== LLR1 (Di-glucose binding protein with Leucine-rich repeat domain-containing protein) in Arabidopsis thaliana ==

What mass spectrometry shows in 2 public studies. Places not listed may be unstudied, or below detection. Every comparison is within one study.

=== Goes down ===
seeds of Arabidopsis thaliana accession Cvi-0 vs seeds of Arabidopsis thaliana accession Col-0; Cvi-0 vs Col-0, imbibed seeds, monosomal fraction: 1.6-fold (n=3)
seeds of Arabidopsis thaliana accession Cvi-0 vs seeds of Arabidopsis thaliana accession Col-0; Cvi-0 vs Col-0, imbibed seeds, polysomal fraction: 2.9-fold (n=3)

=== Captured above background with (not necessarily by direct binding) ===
streptavidin pull-downs from roots of Arabidopsis thaliana seedlings fed biotin; CASP1-TurboID vs cytosolic TurboID: 26-fold (n=3)
streptavidin pull-downs from roots of Arabidopsis thaliana seedlings fed biotin; CASP1-TurboID vs plasma membrane TurboID (SYP122): 9.6-fold (n=3)